Title: POTEF – POTE ankyrin domain family member F, Homo sapiens [A5A3E0]

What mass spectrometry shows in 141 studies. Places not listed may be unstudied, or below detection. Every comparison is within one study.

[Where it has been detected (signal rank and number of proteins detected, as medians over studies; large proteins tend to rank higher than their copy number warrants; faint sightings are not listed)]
- seminal vesicle; #5 of 1800 (1 study)
- anus; #6 of 2600 (1 study)
- tonsil; #7 of 2200 (1 study)
- NCI-H292 cells; #17 of 6000 (1 study)
- BT-549 cells; #54 of 5400 (2 studies, 8 to 99)
- ovary; #53 of 3600 (2 studies, 14 to 92)
- C-33 A cells; #36 of 1400 (1 study)
- SiHa cells; #41 of 1400 (1 study)
- aortic smooth muscle cells; #180 of 5300 (1 study)
- MCF7-TR cells; #150 of 3100 (1 study)
- motor cortex; #180 of 3000 (1 study)
- temporal artery; #240 of 4200 (1 study)
- occipital artery; #260 of 4200 (1 study)
- skeletal muscle fibers; #160 of 1700 (4 studies, 85 to 500)
- cardiac organoids; #250 of 3400 (1 study)
- LPS141 cells; #370 of 6600 (1 study)
- skeletal muscle; #250 of 2000 (8 studies, middle half 100 to 680)
- fibroblasts; #450 of 6000 (2 studies, 4 to 890)
- AGS cells; #480 of 5200 (2 studies, 400 to 550)
- BE(2)-C cells; #560 of 5400 (2 studies, 280 to 850)
- BJ fibroblasts; #430 of 2500 (1 study)
- heart; #520 of 3100 (2 studies, 75 to 970)
- white matter; #470 of 2400 (2 studies, 32 to 910)
- CHP-212 cells; #430 of 1900 (1 study)
- placental villi (Homo sapiens with Zika virus); #560 of 3200 (1 study)
- fibroblasts (Homo sapiens with Murine respirovirus); #910 of 7300 (1 study)
- pluripotent stem cells; #880 of 5600 (1 study)
- placental villi; #690 of 3200 (1 study)
- hair shaft; #270 of 440 (1 study)
- wound fluid; #360 of 750 (1 study)
- HFFF-TERT fibroblasts (Homo sapiens with Human betaherpesvirus 5); #1000 of 6200 (1 study)
- HFFF-TERT fibroblasts (Homo sapiens with Vaccinia virus); #1000 of 5800 (1 study)
- HFFF-TERT fibroblasts; #1000 of 5700 (1 study)
- induced neurons; #1100 of 6500 (2 studies, 64 to 2200)
- bronchoalveolar lavage fluid; #640 of 1800 (1 study)
- HMC3 cells; #1400 of 8200 (1 study)
- lung adenocarcinoma cells; #1500 of 7100 (2 studies, 1400 to 1500)
- uterine fluid; #880 of 2400 (1 study)
- lymph node; #820 of 2000 (1 study)
- EBC-1 cells; #1500 of 7100 (1 study)
- SH-SY5Y cells; #1500 of 6600 (4 studies, 88 to 6300)
- BJ-5ta cells; #1600 of 6400 (1 study)
- bone marrow plasma cells; #1300 of 3900 (1 study)
- urinary bladder; #840 of 1600 (1 study)
- pancreatic islets; #1500 of 4700 (1 study)
- subcutaneous adipose tissue; #1500 of 4800 (2 studies, 290 to 2700)
- thyroid; #940 of 1900 (1 study)
- urine; #1000 of 2300 (2 studies, 630 to 1400)
- perirhinal cortex; #1600 of 4900 (1 study)
- WM-266-4 cells; #1100 of 2500 (1 study)
- Huh1 cells; #1800 of 5900 (2 studies, 50 to 3500)
- lung; #1800 of 6100 (2 studies, 350 to 3300)
- monocyte-derived macrophages; #1700 of 5000 (2 studies, 670 to 2700)
- dermal fibroblasts; #1900 of 5900 (3 studies, 1300 to 3400)
- chorionic villi; #980 of 1500 (1 study)
- gingival fibroblasts (Homo sapiens with Human alphaherpesvirus 1); #1800 of 5200 (1 study)
- entorhinal cortex; #1900 of 4800 (1 study)
- THP-1 macrophages (Homo sapiens with Vaccinia virus); #2400 of 7200 (1 study)
- pancreatic cancer cell lines; #1700 of 3500 (1 study)
- hCMEC/D3 cells; #1700 of 3200 (1 study)
- iPSC-derived astrocytes; #2500 of 6800 (2 studies, 1100 to 3900)
- mobilized peripheral blood CD34+ cells; #2800 of 8300 (1 study)
- iPSC-derived microglia; #2500 of 6500 (1 study)
- MDA-MB-468 cells; #2700 of 6700 (1 study)
- Tig120 fibroblasts; #1900 of 3500 (1 study)
- placenta barrier model; #2800 of 7000 (1 study)
- neural progenitor cells; #2300 of 4600 (2 studies, 65 to 4500)
- SUM159PT cells; #2800 of 6400 (1 study)
- pancreatic cancer cells; #2800 of 6300 (1 study)
- A549 cells (Homo sapiens with Human adenovirus C serotype 5); #2700 of 5600 (1 study)
- CA1 region of hippocampus; #2600 of 5300 (1 study)
- SW1463 cells; #3400 of 8600 (1 study)
- Huh7 cells; #3700 of 9800 (3 studies, 3700 to 4400)
- stem cell-derived cardiomyocyte aggregates; #2400 of 4000 (1 study)
- NLF cells; #2300 of 3600 (1 study)
- brain; #3100 of 6300 (1 study)
- monocyte-derived mature dendritic cells (Homo sapiens with Human alphaherpesvirus 2); #2500 of 3800 (1 study)
- Hs 578T cells; #3100 of 5800 (1 study)
- SW620 cells; #3500 of 7200 (1 study)
- monocyte-derived mature dendritic cells; #2600 of 3900 (1 study)
- A375 cells; #3700 of 8000 (3 studies, 93 to 4300)
- monocyte-derived mature dendritic cells (Homo sapiens with Human alphaherpesvirus 1); #2700 of 3900 (1 study)
- breast; #3400 of 5900 (1 study)
- OVCAR-8 cells; #3500 of 6000 (1 study)
- kidney tubular epithelial cells; #4300 of 9200 (1 study)
- hippocampal graft (Homo sapiens with Mus musculus); #4000 of 7600 (1 study)
- 1321N1 cells; #4800 of 11000 (1 study)
- BT-474 cells; #4200 of 8000 (2 studies, 3000 to 5500)
- gastric cancer cell lines; #4300 of 7500 (1 study)
- THP-1 cells; #4400 of 7100 (1 study)
- LM2 cells; #4400 of 7100 (1 study)
- PSN1 cells; #5000 of 8900 (1 study)
- U937 cells; #4500 of 6400 (1 study)
- D283 Med cells; #5500 of 9600 (1 study)
- iPSC-derived astrocytes (Homo sapiens with JC polyomavirus); #5000 of 7600 (1 study)
- mesenchymal stem cells; #4700 of 6800 (1 study)
- melanoma; #5100 of 7300 (1 study)
- leukemic stem/progenitor cells; #5500 of 7800 (1 study)

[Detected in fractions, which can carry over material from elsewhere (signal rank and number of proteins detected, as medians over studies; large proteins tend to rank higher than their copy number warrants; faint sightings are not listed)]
- MRC-5 cells, membranes; #17 of 870 (1 study)
- H69AR cells, membranes; #24 of 830 (1 study)
- subventricular zone, extracellular matrix; #26 of 700 (1 study)
- K562 cells, lysosomes; #68 of 3700 (1 study)
- frontal cortex, extracellular matrix; #39 of 900 (1 study)
- Jurkat cells, extracellular vesicles; #66 of 1600 (1 study)
- prefrontal cortex, extracellular vesicles; #71 of 820 (1 study)
- HEK293 cells, soluble fraction; #290 of 4300 (1 study)
- fibroblasts, cytosol (Homo sapiens with Murine respirovirus); #430 of 5900 (1 study)
- fibroblasts, cytosol; #440 of 6100 (1 study)
- HL-60 cells, nucleus; #370 of 1300 (1 study)
- myotubes, culture medium; #720 of 2500 (1 study)
- fibroblasts, nucleus (Homo sapiens with Murine respirovirus); #1200 of 6600 (1 study)
- fibroblasts, nucleus; #1300 of 6600 (1 study)
- fibroblasts, organelles (Homo sapiens with Murine respirovirus); #1600 of 6700 (1 study)
- angular gyrus, sarkosyl-insoluble fraction; #1900 of 7500 (1 study)
- fibroblasts, organelles; #1800 of 6700 (1 study)

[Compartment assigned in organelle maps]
- plasma membrane (UniProt gives cytoplasm and cell cortex); U2OS cells

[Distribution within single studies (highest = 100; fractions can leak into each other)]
- RPMI-7951 cells 100, SK-MEL-3 cells 67, G-361 cells 65, SK-MEL-1 cells 62, down to A375 cells 44
- TALL-104 cells 100, COG-LL-356h cells 72, CCRF-SB cells 64, CCRF-HSB-2 cells 55, down to ALL-PO cells 30
- stromal vascular fraction 100, white adipose tissue 52
- RPE1 cells 100, U2OS cells 80, HCT116 cells 61, HEK293T cells 37
- SNU-182 cells 100, HLE cells 31, HLF cells 26, SNU-387 cells 25, down to Huh7 cells 10
- NOMO-1 cells 100, MOLM-16 cells 56, K562 cells 42
- fractions of MDA-MB-231 cells: motile vesicles 100, blebbisomes 79, large extracellular vesicles 70, small extracellular vesicles 35

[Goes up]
- cultured human cells (FamC set) | Torin vs DMSO | 1.4× (n=4)
- human Hs578T breast cancer cells | CD44 siRNA knockdown vs control | 1.3× (n=3)
- human hiPSC-derived Ngn2-induced neurons vs human hiPSCs | Ngn2-induced neurons (18 days) vs hiPSCs | 37× (n=2)
- human iPSC-derived NGN2-induced glial-free excitatory neurons (igNeurons) differentiated from iPSCs | 9 days of differentiation vs undifferentiated iPSCs | 2.8× (n=3)
- human iPSC-derived NGN2-induced glial-free excitatory neurons (igNeurons) differentiated from iPSCs | day 40 neurons vs undifferentiated iPSCs | 2× (n=3)
- human induced pluripotent stem cells differentiated into keratinocytes in culture | day 17 of differentiation vs day 0 | 2× (n=5)
- human MCF7 breast cancer cells | long-term estrogen-deprived (LTED) vs parental, both serum-starved and unstimulated | 1.8× (n=3)
- human MCF7 breast cancer cells | tamoxifen-resistant (TAMR) vs parental, both serum-starved and unstimulated | 1.6× (n=3)
- primary human myotubes differentiated in culture from skeletal muscle myoblasts in serum-free medium | day 10 vs day 1 of differentiation, without IGF1 | 7.4× (n=4)
- primary human myotubes differentiated in culture from skeletal muscle myoblasts in serum-free medium | day 10 vs day 1 of differentiation, with IGF1 | 2.4× (n=4)
- human epithelial ovarian cancer cells | re-adherent cells vs spheroids | 1.3× (n=3)
- human ReNcell neural stem cells differentiated into neurons | day 8 vs day 0 of neuronal induction, 2D culture | 1.5× (n=2)
- human ReNcell neural stem cells differentiated into neurons | day 18 vs day 0 of neuronal induction, 2D culture | 2.3× (n=2)
- formalin-fixed paraffin-embedded testis biopsies from men with azoospermia | Sertoli cell only syndrome vs obstructive azoospermia with normal spermatogenesis | 3.8× (n=9)
- human U937 promonocytic cells | DON plus prostratin vs untreated | 1.3× (n=3)
- tissue-engineered human veins | reconditioning with whole blood vs decellularized | 1.6× (n=15)

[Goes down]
- primary human brain astrocytes cultured from healthy cortical tissue | SARS-CoV-2 infection vs mock | 2.2× (n=3)
- primary human brain astrocytes cultured from healthy cortical tissue | HIV-1 and SARS-CoV-2 co-infection vs mock | 1.8× (n=3)
- human Huh7 hepatoma cells | MERS-CoV infection (24 h) vs mock | 1.4× (n=3)
- human Huh7 hepatoma cells | 10 mM FAC vs untreated | 1.5× (n=4)
- lysosomes isolated by Lyso-IP from human K562 CRISPRi cells (total lysosomal extract) | ATP6V1E1 knockdown vs non-targeting control | 3.4× (n=3)
- human MDA-MB-231 breast cancer cells vs human MCF-10A breast epithelial cells | MDA-MB-231 triple-negative breast cancer cells vs non-tumorigenic MCF-10A cells | 1.7× (n=9)
- primary human myotubes differentiated in culture from skeletal muscle myoblasts in serum-free medium | IGF1 supplementation vs none, day 7 of differentiation | 1.7× (n=4)
- primary human myotubes differentiated in culture from skeletal muscle myoblasts in serum-free medium | IGF1 supplementation vs none, day 10 of differentiation | 2.2× (n=4)
- human SH-SY5Y neuroblastoma cells | differentiated vs undifferentiated, wild type | 1.6× (n=3)
- human U251 glioblastoma cells under continuous temozolomide treatment | temozolomide for 6 days vs untreated | 2.6× (n=5)
- human U251 glioblastoma cells under continuous temozolomide treatment | temozolomide for 10 days vs untreated | 2.3× (n=5)
- human UM-Chor1 chordoma cells expressing Cas9 | TBXT-inhibiting DARPin D4 vs control DARPin E3_5, both with non-targeting sgRNA | 1.9× (n=3)
- human UM-Chor1 chordoma cells expressing Cas9 | TBXT-inhibiting DARPin D4 vs control DARPin E3_5, both with IGFBP3 knockout | 2.5× (n=3)

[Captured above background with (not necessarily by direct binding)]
- streptavidin pull-downs of miniTurbo proximity labelling in human Flp-In T-REx 293 cells | LYN-miniTurbo pull-down vs GFP-miniTurbo, both DMSO | 3.4× (n=3)
- anti-GFP pull-downs from human Hep3B hepatocellular carcinoma cells | NS1 T585E-GFP pull-down vs GFP alone | 2.7× (n=4)

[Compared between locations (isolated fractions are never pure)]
- Homo sapiens CD4+ T cells | nucleus vs cytosol, resting cells | 3.1× lower (n=3)
- Homo sapiens CD4+ T cells | membrane/organelle fraction vs cytosol, resting cells | 4.1× lower (n=3)
- extracellular vesicles from human MDA-MB-231 breast cancer cells | MoVes vs small EVs | 2.8× higher (n=3)
- Homo sapiens | whole adipose tissue vs stromal vascular fraction | 1.8× lower (n=7)

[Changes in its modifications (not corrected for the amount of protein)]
- S1068 phosphorylation (A5A3E0): human cardiac myocytes (HCM) in culture | 10% serum (10 min) vs untreated | 1.6× higher (n=4)